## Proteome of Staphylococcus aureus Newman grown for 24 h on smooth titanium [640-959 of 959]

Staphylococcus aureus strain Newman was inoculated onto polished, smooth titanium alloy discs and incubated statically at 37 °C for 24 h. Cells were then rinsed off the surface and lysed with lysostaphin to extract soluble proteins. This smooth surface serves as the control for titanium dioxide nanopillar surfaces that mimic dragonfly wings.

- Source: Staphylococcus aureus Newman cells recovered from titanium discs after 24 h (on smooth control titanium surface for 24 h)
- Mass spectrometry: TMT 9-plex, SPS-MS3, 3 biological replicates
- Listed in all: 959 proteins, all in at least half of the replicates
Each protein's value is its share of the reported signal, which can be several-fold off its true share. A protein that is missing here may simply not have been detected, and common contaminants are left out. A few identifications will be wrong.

| rank | gene | protein name | amount (%) | seen in |
| --- | --- | --- | --- | --- |
| 640 | azoR | FMN-dependent NADH-azoreductase | 0.034 | 3/3 |
| 641 | NWMN_2522 | ABC transporter, ATP-binding protein | 0.034 | 3/3 |
| 642 | NWMN_0613 | ABC transporter ATP-binding protein | 0.034 | 3/3 |
| 643 | NWMN_1942 | Hydrolase | 0.034 | 3/3 |
| 644 | NWMN_2541 | Mannose-6-phosphate isomerase | 0.034 | 3/3 |
| 645 | rpsN | Small ribosomal subunit protein uS14A | 0.033 | 3/3 |
| 646 | nagB | Glucosamine-6-phosphate deaminase | 0.033 | 3/3 |
| 647 | adhE | Aldehyde-alcohol dehydrogenase | 0.033 | 3/3 |
| 648 | NWMN_1969 | S1 RNA binding domain protein | 0.033 | 3/3 |
| 649 | atpF | ATP synthase subunit b | 0.033 | 3/3 |
| 650 | NWMN_1097 | Polyphenol oxidase | 0.033 | 3/3 |
| 651 | NWMN_0725 | Uncharacterized protein | 0.033 | 3/3 |
| 652 | pcp | Pyrrolidone-carboxylate peptidase | 0.033 | 3/3 |
| 653 | pheS | Phenylalanine--tRNA ligase alpha subunit | 0.033 | 3/3 |
| 654 | lexA | LexA repressor | 0.033 | 3/3 |
| 655 | camS | CamS sex pheromone cAM373 | 0.032 | 3/3 |
| 656 | NWMN_0534 | Uncharacterized protein | 0.032 | 3/3 |
| 657 | hemC | Porphobilinogen deaminase | 0.032 | 3/3 |
| 658 | NWMN_0808 | Disulfide oxidoreductase | 0.032 | 3/3 |
| 659 | isdC | Iron-regulated surface determinant protein C | 0.032 | 3/3 |
| 660 | rplU | Large ribosomal subunit protein bL21 | 0.032 | 3/3 |
| 661 | NWMN_0518 | Uncharacterized protein | 0.032 | 3/3 |
| 662 | NWMN_2544 | Isochorismatase family protein | 0.032 | 3/3 |
| 663 | purF | Amidophosphoribosyltransferase | 0.031 | 3/3 |
| 664 | NWMN_1264 | 4-hydroxybenzoyl-CoA thioesterase | 0.031 | 3/3 |
| 665 | coaBC | Coenzyme A biosynthesis bifunctional protein CoaBC | 0.031 | 3/3 |
| 666 | NWMN_0191 | Uncharacterized protein | 0.031 | 3/3 |
| 667 | NWMN_1954 | ABC transporter, ATP-binding protein | 0.031 | 3/3 |
| 668 | lctP | L-lactate permease | 0.031 | 3/3 |
| 669 | NWMN_0495 | Uncharacterized protein | 0.031 | 3/3 |
| 670 | NWMN_0517 | Haloacid dehalogenase-like hydrolase | 0.031 | 3/3 |
| 671 | NWMN_1663 | Uncharacterized protein | 0.031 | 3/3 |
| 672 | NWMN_0626 | Uncharacterized protein | 0.031 | 3/3 |
| 673 | hslV | ATP-dependent protease subunit HslV | 0.031 | 3/3 |
| 674 | NWMN_1321 | von Willebrand factor, type A | 0.031 | 3/3 |
| 675 | purR | Pur operon repressor | 0.031 | 3/3 |
| 676 | NWMN_2518 | Sulfite reductase | 0.031 | 3/3 |
| 677 | infA | Translation initiation factor IF-1 | 0.031 | 3/3 |
| 678 | NWMN_0632 | Uncharacterized protein | 0.031 | 3/3 |
| 679 | sarS | HTH-type transcriptional regulator SarS | 0.031 | 3/3 |
| 680 | rbfA | Ribosome-binding factor A | 0.031 | 3/3 |
| 681 | purA | Adenylosuccinate synthetase | 0.03 | 3/3 |
| 682 | accA | Acetyl-coenzyme A carboxylase carboxyl transferase subunit alpha | 0.03 | 3/3 |
| 683 | NWMN_0011 | Uncharacterized protein | 0.03 | 3/3 |
| 684 | metE | 5-methyltetrahydropteroyltriglutamate--homocysteine methyltransferase | 0.03 | 3/3 |
| 685 | NWMN_1657 | Uncharacterized protein | 0.029 | 3/3 |
| 686 | NWMN_1228 | Aromatic amino acid beta-eliminating lyase | 0.029 | 3/3 |
| 687 | NWMN_0323 | Uncharacterized protein | 0.029 | 3/3 |
| 688 | NWMN_0447 | Uncharacterized protein | 0.029 | 3/3 |
| 689 | NWMN_1339 | Uncharacterized protein | 0.029 | 3/3 |
| 690 | NWMN_0454 | TatD related DNase | 0.029 | 3/3 |
| 691 | cshB | DEAD-box ATP-dependent RNA helicase CshB | 0.028 | 3/3 |
| 692 | NWMN_1374 | Uncharacterized protein | 0.028 | 3/3 |
| 693 | NWMN_1524 | Aminotransferase, class V | 0.028 | 3/3 |
| 694 | NWMN_2186 | Acyl-CoA dehydrogenase-related protein | 0.028 | 3/3 |
| 695 | NWMN_2353 | ABC transporter, ATP-binding protein | 0.028 | 3/3 |
| 696 | NWMN_1135 | Uncharacterized protein | 0.028 | 3/3 |
| 697 | NWMN_2039 | Uncharacterized protein | 0.028 | 3/3 |
| 698 | NWMN_2287 | Small heat shock protein Hsp20 | 0.028 | 3/3 |
| 699 | NWMN_1525 | Bacterial luciferase family protein | 0.028 | 3/3 |
| 700 | recX | Regulatory protein RecX | 0.028 | 3/3 |
| 701 | rimP | Ribosome maturation factor RimP | 0.028 | 3/3 |
| 702 | pbpB | Penicillin binding protein 2 | 0.027 | 3/3 |
| 703 | dinG | 3'-5' exonuclease DinG | 0.027 | 3/3 |
| 704 | NWMN_1638 | Glutamyl-aminopeptidase | 0.027 | 3/3 |
| 705 | NWMN_2108 | HAD-superfamily hydrolase subfamily IIB | 0.027 | 3/3 |
| 706 | NWMN_0358 | Single-stranded DNA-binding protein | 0.027 | 3/3 |
| 707 | NWMN_0587 | Uncharacterized protein | 0.027 | 3/3 |
| 708 | purB | Adenylosuccinate lyase | 0.027 | 3/3 |
| 709 | NWMN_0317 | Uncharacterized protein | 0.027 | 3/3 |
| 710 | clfB | Clumping factor B | 0.027 | 3/3 |
| 711 | NWMN_2305 | Activator of Hsp90 ATPase homologue 1/2-like C-terminal domain-containing protein | 0.027 | 3/3 |
| 712 | NWMN_2419 | Acetyltransferase, GNAT family protein | 0.027 | 3/3 |
| 713 | NWMN_0039 | Uncharacterized protein | 0.027 | 3/3 |
| 714 | gapR | Glycolytic operon regulator | 0.027 | 3/3 |
| 715 | tmk | Thymidylate kinase | 0.027 | 3/3 |
| 716 | opp1A | Oligopeptide permease, peptide-binding protein | 0.026 | 3/3 |
| 717 | rsbV | Anti-sigma factor antagonist | 0.026 | 3/3 |
| 718 | pyrE | Orotate phosphoribosyltransferase | 0.026 | 3/3 |
| 719 | NWMN_2455 | Galactoside O-acetyltransferase | 0.026 | 3/3 |
| 720 | NWMN_2251 | Esterase-like protein | 0.026 | 3/3 |
| 721 | trmD | tRNA (guanine-N(1)-)-methyltransferase | 0.026 | 3/3 |
| 722 | NWMN_0522 | FMN-dependent NADPH-azoreductase | 0.026 | 3/3 |
| 723 | NWMN_0584 | Hydrolase | 0.026 | 3/3 |
| 724 | essC | Type VII secretion system protein EssC | 0.026 | 3/3 |
| 725 | NWMN_1527 | Uncharacterized protein | 0.026 | 3/3 |
| 726 | NWMN_2489 | Uncharacterized protein | 0.025 | 3/3 |
| 727 | NWMN_0353 | Chromosome partioning ParB family protein | 0.025 | 3/3 |
| 728 | NWMN_1253 | UPF0291 protein NWMN_1253 | 0.025 | 3/3 |
| 729 | hlgB | Gamma hemolysin, component B | 0.025 | 3/3 |
| 730 | NWMN_1689 | DUF4352 domain-containing protein | 0.025 | 3/3 |
| 731 | NWMN_0875 | UPF0738 protein NWMN_0875 | 0.025 | 3/3 |
| 732 | NWMN_1516 | UPF0473 protein NWMN_1516 | 0.025 | 3/3 |
| 733 | NWMN_0799 | Uncharacterized protein | 0.025 | 3/3 |
| 734 | ybeY | Endoribonuclease YbeY | 0.025 | 3/3 |
| 735 | mtnN | 5'-methylthioadenosine/S-adenosylhomocysteine nucleosidase | 0.025 | 3/3 |
| 736 | map1 | Methionine aminopeptidase | 0.025 | 3/3 |
| 737 | lacG | 6-phospho-beta-galactosidase | 0.025 | 3/3 |
| 738 | aroC | Chorismate synthase | 0.024 | 3/3 |
| 739 | NWMN_2035 | Uncharacterized protein | 0.024 | 3/3 |
| 740 | NWMN_0354 | Uncharacterized protein | 0.024 | 3/3 |
| 741 | NWMN_0691 | ABC transporter permease protein | 0.024 | 3/3 |
| 742 | NWMN_1780 | Phage tape measure protein | 0.024 | 3/3 |
| 743 | NWMN_0272 | Uncharacterized protein | 0.024 | 3/3 |
| 744 | ptpA | Low molecular weight protein-tyrosine-phosphatase PtpA | 0.024 | 3/3 |
| 745 | NWMN_1947 | Uncharacterized protein | 0.024 | 3/3 |
| 746 | porB | Pyruvate ferredoxin oxidoreductase, beta subunit | 0.024 | 3/3 |
| 747 | srtA | Sortase A, peptide LPXTG peptidoglycan transferase | 0.024 | 3/3 |
| 748 | arcB | Ornithine carbamoyltransferase | 0.024 | 3/3 |
| 749 | NWMN_0801 | D-isomer specific 2-hydroxyacid dehydrogenase | 0.024 | 3/3 |
| 750 | sirA | Siderophore compound ABC transporter binding protein | 0.023 | 3/3 |
| 751 | nrdF | Ribonucleotide-diphosphate reductase beta chain | 0.023 | 3/3 |
| 752 | NWMN_2221 | Haloacid dehalogenase-like hydrolase | 0.023 | 3/3 |
| 753 | rpmJ | Large ribosomal subunit protein bL36 | 0.023 | 3/3 |
| 754 | NWMN_1530 | HesA/MoeB(Molybdopterin biosynthesis)/ThiF family protein | 0.023 | 3/3 |
| 755 | pepT | Peptidase T | 0.023 | 3/3 |
| 756 | NWMN_0029 | FAD/NAD(P)-binding domain-containing protein | 0.023 | 3/3 |
| 757 | NWMN_1453 | 5-formyltetrahydrofolate cyclo-ligase | 0.023 | 3/3 |
| 758 | ispA | Geranyltranstransferase | 0.023 | 3/3 |
| 759 | NWMN_1398 | Uncharacterized protein | 0.023 | 3/3 |
| 760 | rplD | Large ribosomal subunit protein uL4 | 0.022 | 3/3 |
| 761 | NWMN_0876 | GTP pyrophosphokinase | 0.022 | 3/3 |
| 762 | NWMN_2002 | Uncharacterized protein | 0.022 | 3/3 |
| 763 | cspB | Cold shock protein CspB | 0.022 | 3/3 |
| 764 | rplV | Large ribosomal subunit protein uL22 | 0.022 | 3/3 |
| 765 | NWMN_2493 | Hydrolase CocE/NonD family protein | 0.022 | 3/3 |
| 766 | hemE | Uroporphyrinogen decarboxylase | 0.022 | 3/3 |
| 767 | ebhA | Extracellular matrix-binding protein EbhA | 0.022 | 3/3 |
| 768 | rpsO | Small ribosomal subunit protein uS15 | 0.022 | 3/3 |
| 769 | folE2 | GTP cyclohydrolase FolE2 | 0.022 | 3/3 |
| 770 | sarR | Staphylococcal accessory regulator R | 0.022 | 3/3 |
| 771 | NWMN_0925 | Uncharacterized protein | 0.022 | 3/3 |
| 772 | lpdA | Dihydrolipoyl dehydrogenase | 0.022 | 3/3 |
| 773 | putA | Proline dehydrogenase | 0.022 | 3/3 |
| 774 | NWMN_0912 | isochorismate synthase | 0.022 | 3/3 |
| 775 | rex | Redox-sensing transcriptional repressor Rex | 0.021 | 3/3 |
| 776 | lukF | Leukocidin/hemolysin toxin family F subunit | 0.021 | 3/3 |
| 777 | NWMN_0973 | Inositol-1-monophosphatase family protein | 0.021 | 3/3 |
| 778 | arcC | Carbamate kinase | 0.021 | 3/3 |
| 779 | NWMN_0705 | Ferrichrome ABC transporter lipoprotein | 0.021 | 3/3 |
| 780 | NWMN_2271 | Acetyltransferase, GNAT family protein | 0.021 | 3/3 |
| 781 | NWMN_0120 | Uncharacterized protein | 0.021 | 3/3 |
| 782 | hemB | Delta-aminolevulinic acid dehydratase | 0.021 | 3/3 |
| 783 | NWMN_1517 | Putative pre-16S rRNA nuclease | 0.021 | 3/3 |
| 784 | lipA | Lipoyl synthase | 0.021 | 3/3 |
| 785 | infC | Translation initiation factor IF-3 | 0.02 | 3/3 |
| 786 | NWMN_1098 | Pyridoxal phosphate homeostasis protein | 0.02 | 3/3 |
| 787 | atpG | ATP synthase gamma chain | 0.02 | 3/3 |
| 788 | capM | Capsular polysaccharide biosynthesis protein CapM | 0.02 | 3/3 |
| 789 | NWMN_1559 | DNA-3-methyladenine glycosidase | 0.02 | 3/3 |
| 790 | spxA | Regulatory protein Spx | 0.02 | 3/3 |
| 791 | alsD | Alpha-acetolactate decarboxylase | 0.02 | 3/3 |
| 792 | NWMN_1316 | Uncharacterized protein | 0.02 | 3/3 |
| 793 | NWMN_1582 | Formamidopyrimidine-DNA glycosylase | 0.02 | 3/3 |
| 794 | NWMN_1127 | 16S rRNA (cytosine(967)-C(5))-methyltransferase | 0.02 | 3/3 |
| 795 | NWMN_0576 | Uncharacterized protein | 0.02 | 3/3 |
| 796 | isaA | Probable transglycosylase IsaA | 0.02 | 3/3 |
| 797 | NWMN_0994 | Phage cI-like repressor | 0.02 | 3/3 |
| 798 | NWMN_1328 | Two-component response regulator | 0.02 | 3/3 |
| 799 | NWMN_1322 | Uncharacterized protein | 0.019 | 3/3 |
| 800 | rsmH | Ribosomal RNA small subunit methyltransferase H | 0.019 | 3/3 |
| 801 | NWMN_1331 | Acetyltransferase, GNAT family protein | 0.019 | 3/3 |
| 802 | NWMN_2196 | YokE-like PH domain-containing protein | 0.019 | 3/3 |
| 803 | murC | UDP-N-acetylmuramate--L-alanine ligase | 0.019 | 3/3 |
| 804 | NWMN_1072 | Uncharacterized protein | 0.019 | 3/3 |
| 805 | NWMN_1200 | Uncharacterized protein | 0.019 | 3/3 |
| 806 | NWMN_1421 | Dihydrolipoamide acetyltransferase component of pyruvate dehydrogenase complex | 0.019 | 3/3 |
| 807 | NWMN_1513 | Peptidase U32 family protein | 0.018 | 3/3 |
| 808 | mutL | DNA mismatch repair protein MutL | 0.018 | 3/3 |
| 809 | gmk | Guanylate kinase | 0.018 | 3/3 |
| 810 | NWMN_0420 | Uncharacterized protein | 0.018 | 3/3 |
| 811 | esxA | Type VII secretion system extracellular protein A | 0.018 | 3/3 |
| 812 | gtaB | UTP--glucose-1-phosphate uridylyltransferase | 0.018 | 3/3 |
| 813 | NWMN_2063 | Uncharacterized protein | 0.018 | 3/3 |
| 814 | NWMN_0748 | Carboxylesterase | 0.018 | 3/3 |
| 815 | NWMN_1271 | Uncharacterized protein | 0.017 | 3/3 |
| 816 | tcaR | HTH-type transcriptional regulator TcaR | 0.017 | 3/3 |
| 817 | NWMN_2609 | Chromosome partioning ParB family protein | 0.017 | 3/3 |
| 818 | NWMN_0850 | Uncharacterized protein | 0.017 | 3/3 |
| 819 | luxS | S-ribosylhomocysteine lyase | 0.017 | 3/3 |
| 820 | mvaK1 | Mevalonate kinase | 0.017 | 3/3 |
| 821 | NWMN_2356 | Uncharacterized protein | 0.017 | 3/3 |
| 822 | hsdM | Type I restriction-modification system, methyltransferase subunit | 0.017 | 3/3 |
| 823 | truA | tRNA pseudouridine synthase A | 0.017 | 3/3 |
| 824 | NWMN_0807 | Uncharacterized protein | 0.016 | 3/3 |
| 825 | NWMN_2213 | DeoR family regulatory protein | 0.016 | 3/3 |
| 826 | rpsR | Small ribosomal subunit protein bS18 | 0.016 | 3/3 |
| 827 | NWMN_1108 | Pseudouridine synthase | 0.016 | 3/3 |
| 828 | rpsU | Small ribosomal subunit protein bS21 | 0.016 | 3/3 |
| 829 | NWMN_2209 | Uncharacterized protein | 0.016 | 3/3 |
| 830 | menH | Putative 2-succinyl-6-hydroxy-2,4-cyclohexadiene-1-carboxylate synthase | 0.015 | 3/3 |
| 831 | NWMN_0690 | Osmoprotectant ABC transporter, ATP-binding protein | 0.015 | 3/3 |
| 832 | fruB | Tagatose-6-phosphate kinase | 0.015 | 3/3 |
| 833 | metB | Cystathionine gamma-synthase | 0.015 | 3/3 |
| 834 | NWMN_1821 | Ribonuclease BN | 0.015 | 3/3 |
| 835 | msrB | Peptide methionine sulfoxide reductase MsrB | 0.015 | 3/3 |
| 836 | rpmC | 50S ribosomal protein L29 | 0.015 | 3/3 |
| 837 | rpmB | Large ribosomal subunit protein bL28 | 0.015 | 3/3 |
| 838 | ptsG | PTS system glucose-specific EIICBA component | 0.015 | 3/3 |
| 839 | NWMN_2087 | Uncharacterized protein | 0.015 | 3/3 |
| 840 | hlgA | Gamma-hemolysin component A | 0.015 | 3/3 |
| 841 | sbcC | Nuclease SbcCD subunit C | 0.015 | 3/3 |
| 842 | NWMN_0709 | Uncharacterized protein | 0.015 | 3/3 |
| 843 | coaE | Dephospho-CoA kinase | 0.014 | 3/3 |
| 844 | treP | PTS system, trehalose-specific IIBC component | 0.014 | 3/3 |
| 845 | NWMN_1867 | ABC transporter ATP-binding protein | 0.014 | 3/3 |
| 846 | udk | Uridine kinase | 0.014 | 3/3 |
| 847 | rsmA | Ribosomal RNA small subunit methyltransferase A | 0.014 | 3/3 |
| 848 | NWMN_1955 | MutS domain V protein | 0.014 | 3/3 |
| 849 | NWMN_0647 | Uncharacterized protein | 0.014 | 3/3 |
| 850 | rplT | Large ribosomal subunit protein bL20 | 0.014 | 3/3 |
| 851 | NWMN_1186 | Transcriptional regulator, GntR family protein | 0.014 | 3/3 |
| 852 | NWMN_0666 | Cys-tRNA(Pro)/Cys-tRNA(Cys) deacylase | 0.014 | 3/3 |
| 853 | NWMN_1939 | CAAX prenyl protease 2/Lysostaphin resistance protein A-like domain-containing protein | 0.014 | 3/3 |
| 854 | NWMN_0733 | Nucleotide-binding protein NWMN_0733 | 0.014 | 3/3 |
| 855 | NWMN_1818 | Uncharacterized protein | 0.013 | 3/3 |
| 856 | aldB | Alpha-acetolactate decarboxylase | 0.013 | 3/3 |
| 857 | tagD | Teichoic acid biosynthesis protein D | 0.013 | 3/3 |
| 858 | NWMN_1862 | Choloylglycine hydrolase:Peptidase C45, acyl-coenzyme A:6-aminopenicillanic acid acyl-transferase | 0.013 | 3/3 |
| 859 | NWMN_2250 | Uncharacterized protein | 0.013 | 3/3 |
| 860 | NWMN_1243 | Haloacid dehalogenase-like hydrolase | 0.013 | 3/3 |
| 861 | NWMN_2341 | NAD dependent epimerase/dehydratase family protein | 0.013 | 3/3 |
| 862 | dnaG | DNA primase | 0.013 | 3/3 |
| 863 | thiE | Thiamine-phosphate synthase | 0.013 | 3/3 |
| 864 | NWMN_2332 | Uncharacterized protein | 0.013 | 3/3 |
| 865 | rpsM | Small ribosomal subunit protein uS13 | 0.012 | 3/3 |
| 866 | msrR | Peptide methionine sulfoxide reductase regulator | 0.012 | 3/3 |
| 867 | NWMN_1129 | protein-serine/threonine phosphatase | 0.012 | 3/3 |
| 868 | NWMN_1518 | UPF0297 protein NWMN_1518 | 0.012 | 3/3 |
| 869 | NWMN_0641 | Uncharacterized protein | 0.012 | 3/3 |
| 870 | rpsG | Small ribosomal subunit protein uS7 | 0.012 | 3/3 |
| 871 | NWMN_2211 | Cell envelope-related transcriptional attenuator | 0.012 | 3/3 |
| 872 | NWMN_2591 | DinB-like domain-containing protein | 0.011 | 3/3 |
| 873 | moaB | Molybdenum cofactor biosynthesis protein B | 0.011 | 3/3 |
| 874 | htrA | Serine protease HtrA | 0.011 | 3/3 |
| 875 | rnz | Ribonuclease Z | 0.011 | 3/3 |
| 876 | nifU | Nitrogen fixation protein NifU homolog | 0.011 | 3/3 |
| 877 | NWMN_2507 | Signal transduction protein TRAP | 0.011 | 3/3 |
| 878 | NWMN_0373 | Nitroreductase family protein | 0.011 | 3/3 |
| 879 | moaC | Cyclic pyranopterin monophosphate synthase | 0.011 | 3/3 |
| 880 | agrC | Staphylococcal accessory gene regulator protein C | 0.011 | 3/3 |
| 881 | NWMN_0710 | Uncharacterized protein | 0.011 | 3/3 |
| 882 | NWMN_0173 | ABC transporter, substrate-binding protein | 0.01 | 3/3 |
| 883 | pth | Peptidyl-tRNA hydrolase | 0.01 | 3/3 |
| 884 | argF | Ornithine carbamoyltransferase | 0.01 | 3/3 |
| 885 | NWMN_0078 | Uncharacterized protein | 0.01 | 3/3 |
| 886 | icaR | Biofilm operon icaADBC HTH-type negative transcriptional regulator IcaR | 0.01 | 3/3 |
| 887 | NWMN_0347 | Uncharacterized protein | 0.0099 | 3/3 |
| 888 | NWMN_1237 | Uncharacterized protein | 0.0098 | 3/3 |
| 889 | rpmF | Large ribosomal subunit protein bL32 | 0.0098 | 3/3 |
| 890 | NWMN_2475 | NmrA-like domain-containing protein | 0.0098 | 3/3 |
| 891 | murQ | N-acetylmuramic acid 6-phosphate etherase | 0.0097 | 3/3 |
| 892 | guaC | GMP reductase | 0.0097 | 3/3 |
| 893 | dnaI | Primosomal protein DnaI | 0.0094 | 3/3 |
| 894 | rbsK | Ribokinase | 0.0094 | 3/3 |
| 895 | acuA | Acetoin utilization protein | 0.0093 | 3/3 |
| 896 | trmB | tRNA (guanine-N(7)-)-methyltransferase | 0.0092 | 3/3 |
| 897 | NWMN_0842 | Uncharacterized protein | 0.0091 | 3/3 |
| 898 | rpoE | Probable DNA-directed RNA polymerase subunit delta | 0.009 | 3/3 |
| 899 | rimM | Ribosome maturation factor RimM | 0.0088 | 3/3 |
| 900 | NWMN_0717 | Uncharacterized protein | 0.0088 | 3/3 |
| 901 | NWMN_1768 | Uncharacterized protein | 0.0088 | 3/3 |
| 902 | NWMN_1497 | Uncharacterized protein | 0.0088 | 3/3 |
| 903 | radA | DNA repair protein RadA | 0.0086 | 3/3 |
| 904 | NWMN_0123 | Putative long chain fatty acid-CoA ligase VraA | 0.0084 | 3/3 |
| 905 | mreC | Cell shape-determining protein MreC | 0.0083 | 3/3 |
| 906 | NWMN_2036 | Uncharacterized protein | 0.0081 | 3/3 |
| 907 | NWMN_2082 | Aerobactin biosynthesis IucA/IucC family protein | 0.0079 | 3/3 |
| 908 | whiA | Probable cell division protein WhiA | 0.0075 | 3/3 |
| 909 | NWMN_2269 | Uncharacterized protein | 0.0073 | 3/3 |
| 910 | ureG | Urease accessory protein UreG | 0.0073 | 3/3 |
| 911 | hemY | Protoporphyrinogen oxidase | 0.0072 | 3/3 |
| 912 | murF | UDP-N-acetylmuramoyl-tripeptide--D-alanyl-D-alanine ligase | 0.0072 | 3/3 |
| 913 | NWMN_2387 | Hydrolase | 0.0069 | 3/3 |
| 914 | sbcD | Nuclease SbcCD subunit D | 0.0068 | 3/3 |
| 915 | prfB | Peptide chain release factor 2 | 0.0066 | 3/3 |
| 916 | folB | 7,8-dihydroneopterin aldolase | 0.0064 | 3/3 |
| 917 | NWMN_0422 | Serine aminopeptidase S33 domain-containing protein | 0.0064 | 3/3 |
| 918 | NWMN_2487 | Fructosamine kinase family protein | 0.0061 | 3/3 |
| 919 | ilvD | Dihydroxy-acid dehydratase | 0.0059 | 3/3 |
| 920 | uppS | Isoprenyl transferase | 0.0058 | 3/3 |
| 921 | tsaD | tRNA N6-adenosine threonylcarbamoyltransferase | 0.0057 | 3/3 |
| 922 | NWMN_1820 | Uncharacterized protein | 0.0056 | 3/3 |
| 923 | femA | Methicillin resistance protein FemA | 0.0054 | 3/3 |
| 924 | nusB | Transcription antitermination protein NusB | 0.0053 | 3/3 |
| 925 | NWMN_2224 | PTS system, alpha-glucoside-specific IIBC component | 0.0053 | 3/3 |
| 926 | NWMN_1394 | Uncharacterized protein | 0.0052 | 3/3 |
| 927 | narG | Nitrate reductase, alpha subunit | 0.0051 | 3/3 |
| 928 | feoA | Iron dependent repressor | 0.0051 | 3/3 |
| 929 | queE | 7-carboxy-7-deazaguanine synthase | 0.005 | 3/3 |
| 930 | NWMN_0823 | Uncharacterized protein | 0.005 | 3/3 |
| 931 | tgt | Queuine tRNA-ribosyltransferase | 0.005 | 3/3 |
| 932 | NWMN_1269 | Sodium:alanine symporter family protein | 0.005 | 3/3 |
| 933 | NWMN_0266 | HTH cro/C1-type domain-containing protein | 0.0049 | 3/3 |
| 934 | NWMN_0688 | ABC transporter, ATP-binding protein | 0.0044 | 3/3 |
| 935 | dagK | Diacylglycerol kinase | 0.0041 | 3/3 |
| 936 | NWMN_0734 | Gluconeogenesis factor | 0.0041 | 3/3 |
| 937 | xerD | Tyrosine recombinase XerD | 0.004 | 3/3 |
| 938 | coaW | Type II pantothenate kinase | 0.004 | 3/3 |
| 939 | NWMN_2164 | Glyoxalase-like domain-containing protein | 0.0039 | 3/3 |
| 940 | NWMN_1351 | Dynamin N-terminal domain-containing protein | 0.0035 | 3/3 |
| 941 | NWMN_2478 | Oxidoreductase | 0.0035 | 3/3 |
| 942 | NWMN_0963 | UPF0223 protein NWMN_0963 | 0.0034 | 3/3 |
| 943 | hipO | Hippurate hydrolase | 0.0034 | 3/3 |
| 944 | NWMN_1416 | Glyoxalase family protein | 0.0034 | 3/3 |
| 945 | NWMN_1991 | Cytosolic protein | 0.0032 | 3/3 |
| 946 | nirD | Assimilatory nitrite reductase | 0.0031 | 3/3 |
| 947 | dnaE | DNA-directed DNA polymerase | 0.003 | 3/3 |
| 948 | divIC | Cell-division initiation protein | 0.0028 | 3/3 |
| 949 | fnbA | Fibronectin binding protein A | 0.0026 | 3/3 |
| 950 | NWMN_0983 | Uncharacterized protein | 0.0025 | 3/3 |
| 951 | NWMN_2420 | Bleomycin resistance protein | 0.0025 | 3/3 |
| 952 | hutH | Histidine ammonia-lyase | 0.0024 | 3/3 |
| 953 | rpmE2 | Large ribosomal subunit protein bL31B | 0.0021 | 3/3 |
| 954 | NWMN_0620 | phosphoenolpyruvate--glycerone phosphotransferase | 0.0021 | 3/3 |
| 955 | NWMN_0530 | Uncharacterized protein | 0.0019 | 3/3 |
| 956 | NWMN_2212 | Inositol monophosphatase family protein | 0.0017 | 2/3 |
| 957 | NWMN_2459 | D-isomer specific 2-hydroxyacid dehydrogenase family protein | 0.0015 | 3/3 |
| 958 | rpmG1 | Large ribosomal subunit protein bL33A | 0.0014 | 3/3 |
| 959 | miaB | tRNA-2-methylthio-N(6)-dimethylallyladenosine synthase | 0.00081 | 2/3 |